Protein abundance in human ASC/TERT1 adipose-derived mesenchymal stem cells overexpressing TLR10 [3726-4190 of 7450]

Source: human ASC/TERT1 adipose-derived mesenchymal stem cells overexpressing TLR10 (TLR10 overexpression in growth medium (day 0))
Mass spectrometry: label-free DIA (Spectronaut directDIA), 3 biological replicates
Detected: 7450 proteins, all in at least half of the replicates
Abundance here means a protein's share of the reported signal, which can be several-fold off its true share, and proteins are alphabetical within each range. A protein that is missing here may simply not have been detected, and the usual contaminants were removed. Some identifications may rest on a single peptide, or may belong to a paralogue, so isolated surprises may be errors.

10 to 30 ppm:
Alpha-2-macroglobulin-like protein 1 (A2ML1); Acetoacetyl-CoA synthetase (AACS); Protein AATF (AATF); Iron-sulfur clusters transporter ABCB7, mitochondrial (ABCB7); ATP-binding cassette sub-family C member 3 (ABCC3); ATP-binding cassette sub-family D member 1 (ABCD1); Abl interactor 2 (ABI2); Actin-binding LIM protein 3 (ABLIM3); Active breakpoint cluster region-related protein (ABR); Peroxisomal acyl-coenzyme A oxidase 2 (ACOX2); A disintegrin and metalloproteinase with thrombospondin motifs 10 (ADAMTS10); Activity-dependent neuroprotector homeobox protein (ADNP); 2-aminoethanethiol dioxygenase (ADO); ATPase family gene 2 protein homolog B (AFG2B); Aryl hydrocarbon receptor (AHR); Aldo-keto reductase family 1 member C2 (AKR1C2); RAC-alpha serine/threonine-protein kinase (AKT1).
Dol-P-Man:Man(5)GlcNAc(2)-PP-Dol alpha-1,3-mannosyltransferase (ALG3); Alpha-1,2-mannosyltransferase ALG9 (ALG9); RNA demethylase ALKBH5 (ALKBH5); Amphiphysin (AMPH); Ankyrin repeat and MYND domain-containing protein 2 (ANKMY2); Ankyrin repeat domain-containing protein 13A (ANKRD13A); Anthrax toxin receptor 1 (ANTXR1); AP-1 complex subunit sigma-2 (AP1S2); AP-4 complex subunit sigma-1 (AP4S1); Rho GTPase-activating protein 24 (ARHGAP24); Rho guanine nucleotide exchange factor 12 (ARHGEF12); Rho guanine nucleotide exchange factor 40 (ARHGEF40); Armadillo-like helical domain-containing protein 3 (ARMH3); Arf-GAP with SH3 domain, ANK repeat and PH domain-containing protein 2 (ASAP2); Histone chaperone ASF1A (ASF1A); Ubiquitin-like-conjugating enzyme ATG3 (ATG3); Autophagy-related protein 9A (ATG9A).
Serine-protein kinase ATM (ATM); Phospholipid-transporting ATPase IG (ATP11C); Probable phospholipid-transporting ATPase IIA (ATP9A); Methylglutaconyl-CoA hydratase, mitochondrial (AUH); Late secretory pathway protein AVL9 homolog (AVL9); BRISC and BRCA1-A complex member 1 (BABAM1); BAG family molecular chaperone regulator 5 (BAG5); Basal cell adhesion molecule (BCAM); BCAS3 microtubule associated cell migration factor (BCAS3); BCL11 transcription factor A (BCL11A); Beclin-1 (BECN1); Bridge-like lipid transfer protein family member 2 (BLTP2); Biorientation of chromosomes in cell division protein 1-like 1 (BOD1L1); BLOC-1-related complex subunit 8 (BORCS8); Serine hydrolase BPHL (BPHL); Serine/threonine-protein kinase B-raf (BRAF); Uncharacterized protein C11orf98 (C11orf98).
UPF0488 protein C8orf33 (C8orf33); Carbonic anhydrase 12 (CA12); Voltage-dependent T-type calcium channel subunit alpha-1I (CACNA1I); Calcium/calmodulin-dependent protein kinase kinase 2 (CAMKK2); Caspase-7 (CASP7); Caveolae-associated protein 2 (CAVIN2); E3 ubiquitin-protein ligase CBL (CBL); Cystathionine beta-synthase (CBS); Coiled-coil domain-containing protein 127 (CCDC127); Coiled-coil domain-containing protein 43 (CCDC43); PAT complex subunit CCDC47 (CCDC47); G1/S-specific cyclin-D1 (CCND1); Lymphocyte function-associated antigen 3 (CD58); Cell division cycle protein 16 homolog (CDC16); Cadherin-2 (CDH2); Cyclin-dependent kinase 11B (CDK11B); CDK5 regulatory subunit-associated protein 3 (CDK5RAP3).
Cell migration-inducing and hyaluronan-binding protein (CEMIP); Centrosomal protein 43 (CEP43); Cilia- and flagella-associated protein 36 (CFAP36); Cilia- and flagella-associated protein 410 (CFAP410); Mitochondrial intermembrane space import and assembly protein 40 (CHCHD4); MICOS complex subunit MIC25 (CHCHD6); Chromodomain-helicase-DNA-binding protein 2 (CHD2); Chromatin accessibility complex protein 1 (CHRAC1); Cytosolic iron-sulfur assembly component 2B (CIAO2B); Colipase (CLPS); Cap-specific mRNA (nucleoside-2'-O-)-methyltransferase 1 (CMTR1); Collagen alpha-1(XVIII) chain (COL18A1); Collagen alpha-1(IV) chain (COL4A1); NADPH-dependent 3-demethoxyubiquinone 3-hydroxylase, mitochondrial (COQ7); Cytochrome c oxidase assembly protein COX16 homolog, mitochondrial (COX16); Copine-7 (CPNE7); Protein CREG1 (CREG1).
CREB-regulated transcription coactivator 1 (CRTC1); Alpha-crystallin B chain (CRYAB); Casein kinase I isoform alpha (CSNK1A1); Casein kinase I isoform delta (CSNK1D); Casein kinase I isoform gamma-3 (CSNK1G3); Chondroitin sulfate proteoglycan 4 (CSPG4); Di-N-acetylchitobiase (CTBS); Cystathionine gamma-lyase (CTH); Cathepsin O (CTSO); Cullin-7 (CUL7); Uncharacterized protein CXorf38 (CXorf38); Dephospho-CoA kinase domain-containing protein (DCAKD); DCN1-like protein 3 (DCUN1D3); ATP-dependent RNA helicase DDX24 (DDX24); ATP-dependent RNA helicase DDX50 (DDX50); Probable ATP-dependent RNA helicase DDX60 (DDX60); D-glutamate cyclase, mitochondrial (DGLUCY).
ATP-dependent RNA helicase DHX29 (DHX29); Dystrophin (DMD); Dynein axonemal heavy chain 5 (DNAH5); DnaJ homolog subfamily C member 11 (DNAJC11); DnaJ homolog subfamily C member 5 (DNAJC5); DnaJ homolog subfamily C member 9 (DNAJC9); Deoxyribonuclease-1-like 1 (DNASE1L1); Dynamin-binding protein (DNMBP); Deoxynucleotidyltransferase terminal-interacting protein 2 (DNTTIP2); Deoxyhypusine hydroxylase (DOHH); E3 ubiquitin-protein ligase DTX3L (DTX3L); Transcription factor E2F5 (E2F5); Selenocysteine-specific elongation factor (EEFSEC); EH domain-binding protein 1-like protein 1 (EHBP1L1); Zinc phosphodiesterase ELAC protein 2 (ELAC2); Transcription elongation factor 1 homolog (ELOF1); Very long chain fatty acid elongase 5 (ELOVL5).
Elongator complex protein 1 (ELP1); ER membrane protein complex subunit 3 (EMC3); Echinoderm microtubule-associated protein-like 1 (EML1); Epithelial membrane protein 3 (EMP3); Glutamyl aminopeptidase (ENPEP); EGF domain-specific O-linked N-acetylglucosamine transferase (EOGT); General transcription and DNA repair factor IIH helicase/translocase subunit XPB (ERCC3); 3'-5' exoribonuclease 1 (ERI1); Protein EVI2B (EVI2B); Exosome complex component RRP40 (EXOSC3); Exosome complex component RRP46 (EXOSC5); Exostosin-2 (EXT2); FAS-associated death domain protein (FADD); Protein FAM98A (FAM98A); Fanconi-associated nuclease 1 (FAN1); F-box/LRR-repeat protein 8 (FBXL8); F-box only protein 22 (FBXO22).
F-box/WD repeat-containing protein 2 (FBXW2); F-BAR domain only protein 2 (FCHO2); Formin-like protein 2 (FMNL2); Ketosamine-3-kinase (FN3KRP); Fibronectin type III domain-containing protein 11 (FNDC11); tRNA (cytidine(32)/guanosine(34)-2'-O)-methyltransferase (FTSJ1); FUN14 domain-containing protein 2 (FUNDC2); RNA-binding protein FXR2 (FXR2); GA-binding protein alpha chain (GABPA); Large ribosomal subunit protein mL64 (GADD45GIP1); Galactose-1-phosphate uridylyltransferase (GALT); Golgi-associated kinase 1B (GASK1B); Ganglioside-induced differentiation-associated protein 2 (GDAP2); Elongation factor G, mitochondrial (GFM1); ADP-ribosylation factor-binding protein GGA3 (GGA3); PDZ domain-containing protein GIPC1 (GIPC1); Alpha-galactosidase A (GLA).
Glomulin (GLMN); Guanine nucleotide-binding protein subunit alpha-12 (GNA12); Guanine nucleotide-binding protein subunit beta-like protein 1 (GNB1L); Nucleolar GTP-binding protein 2 (GNL2); Golgi reassembly-stacking protein 1 (GORASP1); Golgi SNAP receptor complex member 2 (GOSR2); Glycerol-3-phosphate dehydrogenase 1-like protein (GPD1L); Gremlin-1 (GREM1); Beta-adrenergic receptor kinase 1 (GRK2); Glutamate-rich WD repeat-containing protein 1 (GRWD1); General transcription factor IIH subunit 5 (GTF2H5); General transcription factor 3C polypeptide 3 (GTF3C3); Histone deacetylase 3 (HDAC3); HEAT repeat-containing protein 3 (HEATR3); Probable helicase with zinc finger domain (HELZ); Protein HEXIM1 (HEXIM1); Biotin--protein ligase (HLCS).
High mobility group nucleosome-binding domain-containing protein 4 (HMGN4); BLOC-2 complex member HPS3 (HPS3); Iron-sulfur cluster co-chaperone protein HscB (HSCB); Estradiol 17-beta-dehydrogenase 11 (HSD17B11); Heat shock 70 kDa protein 14 (HSPA14); Protein HTATIP2 (HTATIP2); 17S U2 SnRNP complex component HTATSF1 (HTATSF1); Serine protease HTRA2, mitochondrial (HTRA2); Voltage-gated hydrogen channel 1 (HVCN1); Immediate early response 3-interacting protein 1 (IER3IP1); Interferon-induced protein 44-like (IFI44L); Interferon-induced helicase C domain-containing protein 1 (IFIH1); SOSS complex subunit C (INIP); Importin-11 (IPO11); Interferon regulatory factor 9 (IRF9); Iron-sulfur cluster assembly enzyme ISCU (ISCU); Interferon-stimulated gene 20 kDa protein (ISG20).
Tyrosine-protein kinase JAK1 (JAK1); Keratinocyte-associated transmembrane protein 2 (KCT2); Alpha-ketoglutarate dehydrogenase component 4 (KGD4); Kinesin-like protein KIF13A (KIF13A); Kelch-like protein 22 (KLHL22); Kelch-like protein 5 (KLHL5); GTPase KRas (KRAS); Kynurenine--oxoglutarate transaminase 1 (KYAT1); LIM domain-binding protein 2 (LDB2/LDB1); Galectin-8 (LGALS8); Lengsin (LGSN); Lysyl oxidase homolog 2 (LOXL2); Lysophosphatidylcholine acyltransferase 1 (LPCAT1); Lipopolysaccharide-responsive and beige-like anchor protein (LRBA); Protein LSM14 homolog A (LSM14A); U6 snRNA-associated Sm-like protein LSm5 (LSM5); Protein LTV1 homolog (LTV1).
Protein LZIC (LZIC); Mucosa-associated lymphoid tissue lymphoma translocation protein 1 (MALT1); Microtubule-associated protein 1 light chain 3 alpha (MAP1LC3A); Mitogen-activated protein kinase kinase kinase 7 (MAP3K7); Mitogen-activated protein kinase kinase kinase kinase 5 (MAP4K5); MAP kinase-activated protein kinase 2 (MAPKAPK2); Microtubule-associated protein RP/EB family member 2 (MAPRE2); E3 ubiquitin-protein ligase MARCHF5 (MARCHF5); S-adenosylmethionine synthase isoform type-1 (MAT1A); Mediator of RNA polymerase II transcription subunit 12 (MED12); 7SK snRNA methylphosphate capping enzyme (MEPCE); eEF1A lysine and N-terminal methyltransferase (METTL13); Protein-L-histidine N-pros-methyltransferase (METTL9); Mitofusin-1 (MFN1); Monoglyceride lipase (MGLL); GATOR2 complex protein MIOS (MIOS); Myeloid leukemia factor 2 (MLF2).
Methylmalonic aciduria type A protein, mitochondrial (MMAA); MOB kinase activator 2 (MOB2); MOB kinase activator 3A (MOB3A); Mortality factor 4-like protein 1 (MORF4L1); Large ribosomal subunit protein uL14m (MRPL14); Large ribosomal subunit protein uL15m (MRPL15); Large ribosomal subunit protein uL16m (MRPL16); Large ribosomal subunit protein uL30m (MRPL30); Large ribosomal subunit protein bL32m (MRPL32); Small ribosomal subunit protein uS11m (MRPS11); Small ribosomal subunit protein uS12m (MRPS12); Small ribosomal subunit protein uS14m (MRPS14); Small ribosomal subunit protein uS5m (MRPS5); DNA mismatch repair protein Msh6 (MSH6); Methylsterol monooxygenase 1 (MSMO1); Methionine-R-sulfoxide reductase B2, mitochondrial (MSRB2); Mitochondrial amidoxime-reducing component 1 (MTARC1/MTARC2).
Myotubularin-related protein 9 (MTMR9); Protein MTSS 2 (MTSS2); Metaxin-3 (MTX3); Myeloid-associated differentiation marker (MYADM); Unconventional myosin-XVIIIa (MYO18A); N-alpha-acetyltransferase 25, NatB auxiliary subunit (NAA25); N-acylethanolamine-hydrolyzing acid amidase (NAAA); NGFI-A-binding protein 2 (NAB2); Nucleus accumbens-associated protein 1 (NACC1); Glutamine-dependent NAD(+) synthetase (NADSYN1); Asparaginyl-tRNA synthetase (NARS2); Nucleoporin NDC1 (NDC1); NADH dehydrogenase [ubiquinone] 1 alpha subcomplex subunit 6 (NDUFA6); NADH dehydrogenase [ubiquinone] 1 alpha subcomplex subunit 7 (NDUFA7); Complex I intermediate-associated protein 30, mitochondrial (NDUFAF1); Neurofilament light polypeptide (NEFL); Negative elongation factor A (NELFA).
Neurite extension and migration factor (NEXMIF); Nuclear factor of activated T-cells, cytoplasmic 4 (NFATC4); NF-X1-type zinc finger protein NFXL1 (NFXL1); Neuroguidin (NGDN); Nucleoside diphosphate kinase homolog 7 (NME7); Normal mucosa of esophagus-specific gene 1 protein (NMES1); Nucleolar complex protein 3 homolog (NOC3L); Nucleolar complex protein 4 homolog (NOC4L); Nucleolar protein 6 (NOL6); Polynucleotide 5'-hydroxyl-kinase NOL9 (NOL9); Nucleoplasmin-3 (NPM3); Nuclear receptor-binding factor 2 (NRBF2); Protein FAN (NSMAF); 5'-nucleotidase domain-containing protein 3 (NT5DC3); Acyl-coenzyme A diphosphatase NUDT19 (NUDT19); Bis(5'-nucleosyl)-tetraphosphatase [asymmetrical] (NUDT2); ADP-ribose pyrophosphatase, mitochondrial (NUDT9).
2'-5'-oligoadenylate synthase 2 (OAS2); ORM1-like protein 1 (ORMDL1); Oxysterol-binding protein 2 (OSBP2); Oxysterol-binding protein-related protein 5 (OSBPL5); Oxysterol-binding protein-related protein 6 (OSBPL6); P2X purinoceptor 2 (P2RX2); Transmembrane prolyl 4-hydroxylase (P4HTM); Proteasomal ATPase-associated factor 1 (PAAF1); P antigen family member 5 (PAGE5); Poly(A) polymerase alpha (PAPOLA); Protein mono-ADP-ribosyltransferase PARP9 (PARP9); PRKC apoptosis WT1 regulator protein (PAWR); Protocadherin gamma-B5 (PCDHGB5); [Pyruvate dehydrogenase (acetyl-transferring)] kinase isozyme 1, mitochondrial (PDK1); 3-phosphoinositide-dependent protein kinase 1 (PDPK1); Peroxisomal trans-2-enoyl-CoA reductase (PECR); Peroxisomal membrane protein 11B (PEX11B).
Phosphorylated adapter RNA export protein (PHAX); Phytanoyl-CoA dioxygenase, peroxisomal (PHYH); Putative inactive phosphatidylinositol 4-kinase alpha-like protein P1 (PI4KAP1); Piezo-type mechanosensitive ion channel component 1 (PIEZO1); GPI ethanolamine phosphate transferase 3, catalytic subunit (PIGO); Phosphatidylinositol 4-phosphate 3-kinase C2 domain-containing subunit alpha (PIK3C2A); Phosphatidylinositol 4,5-bisphosphate 3-kinase catalytic subunit alpha isoform (PIK3CA); Phosphatidylinositol 5-phosphate 4-kinase type-2 beta (PIP4K2B); cAMP-dependent protein kinase inhibitor gamma (PKIG); Lysosomal phospholipase A and acyltransferase (PLA2G15); 1-phosphatidylinositol 4,5-bisphosphate phosphodiesterase beta-3 (PLCB3); Phospholipase D1 (PLD1); Pleckstrin homology domain-containing family A member 8 (PLEKHA8); Plasmalemma vesicle-associated protein (PLVAP); Bifunctional polynucleotide phosphatase/kinase (PNKP); Calcium-independent phospholipase A2-gamma (PNPLA8); DNA polymerase delta subunit 2 (POLD2).
DNA-directed RNA polymerase I subunit RPA34 (POLR1G); DNA-directed RNA polymerase II subunit RPB9 (POLR2I); DNA-directed RNA polymerase II subunit GRINL1A, isoforms 4/5 (POLR2M); DNA-directed RNA polymerase III subunit RPC6 (POLR3F); Nuclear envelope pore membrane protein POM 121 (POM121); Protein O-linked-mannose beta-1,2-N-acetylglucosaminyltransferase 1 (POMGNT1); Serine/threonine-protein phosphatase 2A 56 kDa regulatory subunit alpha isoform (PPP2R5A); Serine/threonine-protein phosphatase 6 regulatory subunit 1 (PPP6R1); Serine/threonine-protein phosphatase 6 regulatory subunit 2 (PPP6R2); Peptidylprolyl isomerase domain and WD repeat-containing protein 1 (PPWD1); cAMP-dependent protein kinase catalytic subunit alpha (PRKACA); Serine/threonine-protein kinase D3 (PRKD3); U4/U6 small nuclear ribonucleoprotein Prp3 (PRPF3); Pre-mRNA-splicing factor 38B (PRPF38B); Proteasome assembly chaperone 3 (PSMG3); Proline-serine-threonine phosphatase-interacting protein 2 (PSTPIP2); Prostaglandin E synthase (PTGES).
Prostacyclin synthase (PTGIS); Prostaglandin reductase 3 (PTGR3); Receptor-type tyrosine-protein phosphatase alpha (PTPRA); Pituitary tumor-transforming gene 1 protein-interacting protein (PTTG1IP); Poliovirus receptor (PVR); Transcriptional regulator QRICH1 (QRICH1); Sulfhydryl oxidase 1 (QSOX1); Ras-related protein Rab-24 (RAB24); Ras-related protein Rab-4B (RAB4B); Rab GTPase-binding effector protein 2 (RABEP2); Rab9 effector protein with kelch motifs (RABEPK); Rab GTPase-activating protein 1-like (RABGAP1L); Ran-binding protein 9 (RANBP9); Probable arginine--tRNA ligase, mitochondrial (RARS2); Retinal homeobox protein Rx (RAX); Serine hydrolase RBBP9 (RBBP9); RCC1-like G exchanging factor-like protein (RCC1L).
Receptor expression-enhancing protein 6 (REEP6); Replication factor C subunit 3 (RFC3); Rhophilin-2 (RHPN2); Serine/threonine-protein kinase RIO2 (RIOK2); Required for meiotic nuclear division protein 1 homolog (RMND1); 2-5A-dependent ribonuclease (RNASEL); E3 ubiquitin-protein ligase RNF114 (RNF114); E3 ubiquitin-protein ligase RNF123 (RNF123); E3 ubiquitin-protein ligase RNF149 (RNF149); Regulation of nuclear pre-mRNA domain-containing protein 1A (RPRD1A); Ubiquitin-ribosomal protein eS31 fusion protein (RPS27A); RRP15-like protein (RRP15); Reticulon-3 (RTN3); RWD domain-containing protein 4 (RWDD4); Protein SAAL1 (SAAL1); Retinoid-inducible serine carboxypeptidase (SCPEP1); Vesicle-trafficking protein SEC22a (SEC22A).
Protein transport protein Sec61 subunit gamma (SEC61G); Nucleoporin SEH1 (SEH1L); Selenoprotein N (SELENON); Protein adenylyltransferase SelO, mitochondrial (SELENOO); Protein SERAC1 (SERAC1); Plasma protease C1 inhibitor (SERPING1); Splicing factor 3B subunit 5 (SF3B5); Serine/threonine-protein kinase SIK3 (SIK3); Signal-induced proliferation-associated protein 1 (SIPA1); NAD-dependent protein deacetylase sirtuin-3, mitochondrial (SIRT3); Solute carrier family 12 member 9 (SLC12A9); Solute carrier family 2, facilitated glucose transporter member 6 (SLC2A6); Zinc transporter 6 (SLC30A6); Zinc transporter ZIP10 (SLC39A10); Sodium bicarbonate cotransporter 3 (SLC4A7); Solute carrier family 52, riboflavin transporter, member 2 (SLC52A2); Probable RNA polymerase II nuclear localization protein SLC7A6OS (SLC7A6OS).
Sodium/calcium exchanger 1 (SLC8A1); Stromal membrane-associated protein 2 (SMAP2); Small integral membrane protein 20 (SMIM20); Sorting nexin-24 (SNX24); Spermatogenesis-associated protein 20 (SPATA20); 28S rRNA (uridine-N(3))-methyltransferase (SPOUT1); CMP-N-acetylneuraminate-beta-galactosamide-alpha-2,3-sialyltransferase 4 (ST3GAL4); AMSH-like protease (STAMBPL1); Double-stranded RNA-binding protein Staufen homolog 2 (STAU2); Metalloreductase STEAP2 (STEAP2); Stonin-1 (STON1); Striatin-interacting protein 1 (STRIP1); Transcription elongation factor SPT6 (SUPT6H); ATP-dependent RNA helicase SUPV3L1, mitochondrial (SUPV3L1); Symplekin (SYMPK); Nesprin-3 (SYNE3); SUZ RNA-binding domain-containing (SZRD1).
TRAF family member-associated NF-kappa-B activator (TANK); TBC1 domain family member 10B (TBC1D10B); TBC1 domain family member 24 (TBC1D24); TBC1 domain family member 4 (TBC1D4); Telomeric repeat-binding factor 2-interacting protein 1 (TERF2IP); Telomerase reverse transcriptase (TERT); Testin (TES); Alpha-globin transcription factor CP2 (TFCP2); Transferrin receptor protein 2 (TFR2); tRNA (32-2'-O)-methyltransferase regulator THADA (THADA); Protein THEM6 (THEM6); Protein THEMIS2 (THEMIS2); THO complex subunit 5 (THOC5); Mitochondrial import inner membrane translocase subunit Tim29 (TIMM29); Transmembrane protein 106B (TMEM106B); Transmembrane protein 120A (TMEM120A); DGAT1/2-independent enzyme synthesizing storage lipids (TMEM68).
Thiol S-methyltransferase TMT1B (TMT1B); Transmembrane and ubiquitin-like domain-containing protein 1 (TMUB1); DNA topoisomerase 2-alpha (TOP2A); Torsin-1A-interacting protein 2 (TOR1AIP2); Torsin-1B (TOR1B); EKC/KEOPS complex subunit TP53RK (TP53RK); Two pore channel protein 1 (TPCN1); Tripeptidyl-peptidase 1 (TPP1); Trafficking protein particle complex subunit 10 (TRAPPC10); Tripartite motif-containing protein 3 (TRIM3); E3 ubiquitin-protein ligase TRIM47 (TRIM47); tRNA (guanine(27)-N(2))-dimethyltransferase (TRMT1L); TSC22 domain family protein 2 (TSC22D2); Tetraspanin-4 (TSPAN4); U5 small nuclear ribonucleoprotein TSSC4 (TSSC4); Tetratricopeptide repeat protein 27 (TTC27); Tetratricopeptide repeat protein 4 (TTC4).
Terminal uridylyltransferase 7 (TUT7); Thioredoxin, mitochondrial (TXN2); U2 snRNP-associated SURP motif-containing protein (U2SURP); Ubiquitin-associated and SH3 domain-containing protein B (UBASH3B); (E3-independent) E2 ubiquitin-conjugating enzyme (UBE2O); Ubiquilin-4 (UBQLN4); E3 ubiquitin-protein ligase UBR2 (UBR2); Putative E3 ubiquitin-protein ligase UBR7 (UBR7); Uridine-cytidine kinase 2 (UCK2); Ubiquitin carboxyl-terminal hydrolase 4 (USP4); Ubiquitin carboxyl-terminal hydrolase 8 (USP8); U3 small nucleolar RNA-associated protein 15 homolog (UTP15); U3 small nucleolar RNA-associated protein 4 homolog (UTP4); Protein UXT (UXT); Vesicle-associated membrane protein 4 (VAMP4); Vacuolar protein sorting-associated protein 26B (VPS26B); Vacuolar protein sorting-associated protein 26C (VPS26C).
Syndetin (VPS50); Vacuolar protein sorting-associated protein 8 homolog (VPS8); von Willebrand factor A domain-containing protein 8 (VWA8); WAS protein family homolog 6 (WASH6P); tRNA (guanine-N(7)-)-methyltransferase non-catalytic subunit WDR4 (WDR4); WD repeat-containing protein 46 (WDR46); WD repeat-containing protein 70 (WDR70); WD repeat-containing protein 82 (WDR82); Protein wntless homolog (WLS); ATPase WRNIP1 (WRNIP1); NEDD4-like E3 ubiquitin-protein ligase WWP2 (WWP2); Xyloside xylosyltransferase 1 (XXYLT1); Tyrosine--tRNA ligase, mitochondrial (YARS2); 3'-5' RNA helicase YTHDC2 (YTHDC2); Transcriptional repressor protein YY1 (YY1); Zinc finger CCCH domain-containing protein 13 (ZC3H13); Zinc finger CCCH domain-containing protein 7B (ZC3H7B).
Zinc finger C3HC-type protein 1 (ZC3HC1); Zinc finger CCHC domain-containing protein 8 (ZCCHC8); E3 ubiquitin-protein ligase ZFP91 (ZFP91); Zinc finger protein 143 (ZNF143); Zinc finger protein 787 (ZNF787); Zinc-regulated GTPase metalloprotein activator 1B (ZNG1B/ZNG1A).